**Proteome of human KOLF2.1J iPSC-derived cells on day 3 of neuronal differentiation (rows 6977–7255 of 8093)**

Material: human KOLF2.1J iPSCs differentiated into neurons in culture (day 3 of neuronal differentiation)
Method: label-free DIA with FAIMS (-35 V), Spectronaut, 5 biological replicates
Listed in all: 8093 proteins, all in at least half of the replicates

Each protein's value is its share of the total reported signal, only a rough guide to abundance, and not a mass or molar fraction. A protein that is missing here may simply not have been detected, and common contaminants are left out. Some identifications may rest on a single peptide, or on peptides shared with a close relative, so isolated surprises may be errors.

rank,gene,accession,abundance (ppm)
6977,ZNRF1,Q8ND25,5.4
6978,GPR107,Q5VW38,5.4
6979,KIF3C,F8WAR6,5.4
6980,TMTC4,Q5T4D3,5.4
6981,TMEM143,Q96AN5,5.4
6982,COL6A2,P12110,5.4
6983,ZNF483,Q8TF39,5.4
6984,CGGBP1,Q9UFW8,5.4
6985,UNC13A,Q9UPW8,5.4
6986,ZNF791,Q3KP31,5.4
6987,NT5C3B,Q969T7,5.4
6988,R3HCC1L,Q7Z5L2,5.4
6989,PHF20,Q9BVI0,5.4
6990,FRMD5,Q7Z6J6,5.4
6991,FAM83E,Q2M2I3,5.4
6992,ZBTB34,Q8NCN2,5.4
6993,FOXN3,O00409,5.4
6994,EVL,Q9UI08,5.4
6995,LNPEP,Q9UIQ6,5.3
6996,LOXL4,Q96JB6,5.3
6997,PNMA1,Q8ND90,5.3
6998,ZNF660,Q6AZW8,5.3
6999,FANCG,O15287,5.3
7000,APLF,Q8IW19,5.3
7001,ZKSCAN8,Q15776,5.3
7002,GEMIN8,Q9NWZ8,5.3
7003,FANCA,O15360,5.3
7004,FAM83D,Q9H4H8,5.3
7005,LRRC8B,Q6P9F7,5.3
7006,U3KQP1,U3KQP1,5.3
7007,FREM2,Q5SZK8,5.3
7008,OSBPL7,Q9BZF2,5.3
7009,RPP25,Q9BUL9,5.3
7010,SHFL,Q9NUL5,5.3
7011,ZNF35,P13682,5.3
7012,LGR4,Q9BXB1,5.2
7013,DXO,O77932,5.2
7014,ENDOD1,O94919,5.2
7015,LIX1L,Q8IVB5,5.2
7016,TRIM56,Q9BRZ2,5.2
7017,LPIN2,Q92539,5.2
7018,MEGF6,O75095,5.2
7019,FBXO44,Q9H4M3,5.2
7020,PIK3R2,O00459,5.2
7021,TATDN2,Q93075,5.2
7022,SOCS2,O14508,5.2
7023,GGNBP2,Q9H3C7,5.2
7024,RC3H2,Q9HBD1,5.2
7025,FAT3,Q8TDW7,5.2
7026,TET3,O43151,5.2
7027,NDUFA8,P51970,5.2
7028,TECPR2,O15040,5.2
7029,EPB41L4B,Q9H329,5.2
7030,ZNF624,Q9P2J8,5.2
7031,ZNF277,Q9NRM2,5.2
7032,USP1,O94782,5.2
7033,DAPK3,O43293,5.2
7034,PBLD,P30039,5.1
7035,GFRA2,O00451,5.1
7036,URGCP,Q8TCY9,5.1
7037,RBM20,Q5T481,5.1
7038,STYX,Q8WUJ0,5.1
7039,DLG5,Q8TDM6,5.1
7040,CRELD1,Q96HD1,5.1
7041,ASPHD1,Q5U4P2,5.1
7042,CCNB2,O95067,5.1
7043,VHL,P40337,5.1
7044,TNFRSF10C,O14798,5.1
7045,TMEM231,Q9H6L2,5.1
7046,TNIK,Q9UKE5,5.1
7047,NRG1,A0A494C043,5.1
7048,CD58,P19256,5.1
7049,ZFP90,Q8TF47,5.1
7050,SMG7,Q92540,5.1
7051,NACAD,O15069,5.1
7052,CASZ1,Q86V15,5.1
7053,TTLL7,Q6ZT98,5.1
7054,ZCCHC14,A0A590UJW6,5.1
7055,CLSTN1,O94985,5.1
7056,RPL24,P83731,5.1
7057,SETDB2,Q96T68,5.1
7058,HACE1,Q8IYU2,5.1
7059,TCIRG1,Q13488,5.1
7060,R3HDM1,Q15032,5
7061,STX18,Q9P2W9,5
7062,RTKN2,Q8IZC4,5
7063,SLC27A2,O14975,5
7064,SSC4D,Q8WTU2,5
7065,MPHOSPH9,Q99550,5
7066,ZZZ3,Q8IYH5,5
7067,APLP2,Q06481,5
7068,WDR19,Q8NEZ3,5
7069,GFER,P55789,5
7070,AKT3,Q9Y243,5
7071,PURB,Q96QR8,5
7072,USP35,Q9P2H5,5
7073,FUCA2,Q9BTY2,5
7074,HAUS7,Q99871,5
7075,DCAF10,Q5QP82,5
7076,FBXL6,Q8N531,5
7077,RBCK1,Q9BYM8,5
7078,MUL1,Q969V5,5
7079,SGSH,P51688,5
7080,PIGN,A0A1W2PNH8,5
7081,ZSCAN18,Q8TBC5,5
7082,TRIM59,Q8IWR1,5
7083,MBP,A8MZH3,5
7084,ZNF707,Q96C28,5
7085,TCF4,P15884,5
7086,ARL6,Q9H0F7,5
7087,ZNF865,P0CJ78,4.9
7088,TMPPE,Q6ZT21,4.9
7089,PDSS2,Q86YH6,4.9
7090,GNG8,Q9UK08,4.9
7091,MAP4K3,Q8IVH8,4.9
7092,BRCA2,P51587,4.9
7093,POLL,Q9UGP5,4.9
7094,MAN2A2,P49641,4.9
7095,ZNF70,Q9UC06,4.9
7096,CSRNP2,Q9H175,4.9
7097,FBXW2,Q9UKT8,4.9
7098,NUCB2,P80303,4.9
7099,CCDC91,Q7Z6B0,4.9
7100,ELK1,P19419,4.9
7101,RHOBTB3,O94955,4.9
7102,PRDM14,Q9GZV8,4.9
7103,TET1,Q8NFU7,4.9
7104,VPS13D,Q5THJ4,4.9
7105,VPS13B,Q7Z7G8,4.9
7106,RSAD1,Q9HA92,4.9
7107,SRI,P30626,4.9
7108,QSOX1,O00391,4.9
7109,MMAA,Q8IVH4,4.9
7110,GTF2H2/GTF2H2C,Q13888,4.9
7111,TPST2,O60704,4.9
7112,CDKL5,O76039,4.9
7113,GRIP1,Q9Y3R0,4.9
7114,ICE1,Q9Y2F5,4.9
7115,NKIRAS2,Q9NYR9,4.9
7116,RCHY1,Q96PM5,4.9
7117,USP44,Q9H0E7,4.8
7118,RTEL1,Q9NZ71,4.8
7119,TRUB2,O95900,4.8
7120,SSX2IP,Q9Y2D8,4.8
7121,XPR1,Q9UBH6,4.8
7122,RHBDF2,K7EIY3,4.8
7123,SYNJ2BP,P57105,4.8
7124,TAB3,Q8N5C8,4.8
7125,FAM204A,Q9H8W3,4.8
7126,HCN4,Q9Y3Q4,4.8
7127,SMIM8,Q96KF7,4.8
7128,CCDC28B,Q9BUN5,4.8
7129,LAMTOR1,Q6IAA8,4.8
7130,CGRRF1,Q99675,4.8
7131,EPHA2,P29317,4.8
7132,SYNE3,Q6ZMZ3,4.8
7133,LAPTM4A,Q15012,4.8
7134,UGT8,Q16880,4.8
7135,TRAF3,Q13114,4.8
7136,SLC44A3,Q8N4M1,4.8
7137,EIF4E3,Q8N5X7,4.8
7138,GUCY1A2,P33402,4.8
7139,DNAAF2,Q9NVR5,4.8
7140,P4HTM,Q9NXG6,4.8
7141,ZSCAN2,Q7Z7L9,4.8
7142,NLGN1,Q8N2Q7,4.8
7143,PRDM11,A0A087WWZ6,4.8
7144,DIPK1B,Q5VUD6,4.7
7145,ISL2,Q96A47,4.7
7146,TTBK2,Q6IQ55,4.7
7147,GPAM,Q9HCL2,4.7
7148,DHRS1,Q96LJ7,4.7
7149,CDK18,Q07002,4.7
7150,AMIGO3,Q86WK7,4.7
7151,RNF4,P78317,4.7
7152,CDC6,Q99741,4.7
7153,KMT5B,Q4FZB7,4.7
7154,COA6,Q5JTJ3,4.7
7155,ANAPC10,Q9UM13,4.7
7156,TMEM132E,Q6IEE7,4.7
7157,ZBTB11,O95625,4.7
7158,DMAC2L,Q99766,4.7
7159,RNF25,Q96BH1,4.7
7160,ZNF625,Q96I27,4.7
7161,DCTPP1,Q9H773,4.7
7162,SNAPC4,Q5SXM2,4.7
7163,MT-ND5,P03915,4.7
7164,CCND2,P30279,4.7
7165,FIGNL2,A6NMB9,4.7
7166,CDC25A,P30304,4.7
7167,TULP4,Q9NRJ4,4.7
7168,NEK3,P51956,4.7
7169,COL2A1,P02458,4.7
7170,LIN7C,Q9NUP9,4.7
7171,YBX2,Q9Y2T7,4.7
7172,ZNF253,O75346,4.6
7173,FAM118A,Q9NWS6,4.6
7174,AMD1,P17707,4.6
7175,CELF4,Q9BZC1,4.6
7176,SBF2,Q86WG5,4.6
7177,ESPL1,Q14674,4.6
7178,ZNFX1,Q9P2E3,4.6
7179,PHYH,O14832,4.6
7180,ZNF189,O75820,4.6
7181,GOLGA1,Q92805,4.6
7182,TTLL5,Q6EMB2,4.6
7183,NHSL2,Q5HYW2,4.6
7184,ULBP3,Q9BZM4,4.6
7185,C2CD3,Q4AC94,4.6
7186,CENPT,Q96BT3,4.6
7187,ERF,P50548,4.6
7188,PFDN5,Q99471,4.6
7189,ZNF90,Q03938,4.6
7190,LRATD2,Q96KN1,4.6
7191,SHD,Q96IW2,4.6
7192,RAD51,Q06609,4.6
7193,KCTD16,Q68DU8,4.6
7194,COL1A1,P02452,4.5
7195,AGO4,Q9HCK5,4.5
7196,POT1,Q9NUX5,4.5
7197,BBS1,Q8NFJ9,4.5
7198,RNF122,Q9H9V4,4.5
7199,SLC36A4,Q6YBV0,4.5
7200,RIMKLB,Q9ULI2,4.5
7201,GEMIN2,O14893,4.5
7202,SCMH1,Q96GD3,4.5
7203,SNAP23,O00161,4.5
7204,KIAA1586,Q9HCI6,4.5
7205,ATP6V1G2,O95670,4.5
7206,CDT1,Q9H211,4.5
7207,WWP1,Q9H0M0,4.5
7208,DISP2,A7MBM2,4.5
7209,POLR1D,P0DPB6,4.5
7210,IRS1,P35568,4.5
7211,JMJD1C,Q15652,4.5
7212,CLIP3,Q96DZ5,4.5
7213,VPS54,Q9P1Q0,4.5
7214,EPN1,Q9Y6I3,4.5
7215,MGAT4B,Q9UQ53,4.5
7216,CAB39L,Q9H9S4,4.5
7217,UBTD1,Q9HAC8,4.5
7218,ARNT2,Q9HBZ2,4.5
7219,TRIM68,Q6AZZ1,4.5
7220,SORBS2,O94875,4.5
7221,CCP110,O43303,4.5
7222,CDO1,Q16878,4.5
7223,PLEKHM1,Q9Y4G2,4.5
7224,FAAH,O00519,4.5
7225,NET1,Q7Z628,4.5
7226,DNAL1,Q4LDG9,4.5
7227,DES,P17661,4.5
7228,BHMT,Q93088,4.4
7229,IFNGR1,P15260,4.4
7230,MAOB,P27338,4.4
7231,SLC25A44,Q96H78,4.4
7232,ATG101,Q9BSB4,4.4
7233,MRPL51,Q4U2R6,4.4
7234,ABITRAM,Q9NX38,4.4
7235,UBL3,O95164,4.4
7236,ZMAT5,Q9UDW3,4.4
7237,TNRC6C,Q9HCJ0,4.4
7238,FUT11,Q495W5,4.4
7239,VLDLR,P98155,4.4
7240,RAB3C,Q96E17,4.4
7241,CUL9,Q8IWT3,4.4
7242,POLM,Q9NP87,4.4
7243,LIPT1,Q9Y234,4.4
7244,ATP9B,O43861,4.4
7245,VPS37D,Q86XT2,4.4
7246,BTBD10,Q9BSF8,4.4
7247,DNAJB14,Q8TBM8,4.4
7248,BSDC1,Q9NW68,4.4
7249,ADPRH,P54922,4.4
7250,ARFGEF3,Q5TH69,4.4
7251,RALGDS,Q12967,4.4
7252,PLSCR1,O15162,4.4
7253,SREBF2,Q12772,4.4
7254,CDR2L,Q86X02,4.4
7255,NR2F6,P10588,4.4